IQ motif and ankyrin repeat domain-containing protein 1 (IQANK1) in Homo sapiens [A8MXQ7]

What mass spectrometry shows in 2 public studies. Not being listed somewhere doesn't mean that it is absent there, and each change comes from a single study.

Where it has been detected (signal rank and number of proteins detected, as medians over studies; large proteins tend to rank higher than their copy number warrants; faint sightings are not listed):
- T-REx-293 cells: no. 5800 of 8900 (1 study)

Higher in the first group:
- human U251 glioblastoma cells under continuous temozolomide treatment; temozolomide for 6 days vs untreated: 1.6-fold (n=5)
- human U251 glioblastoma cells under continuous temozolomide treatment; temozolomide for 10 days vs untreated: 1.6-fold (n=5)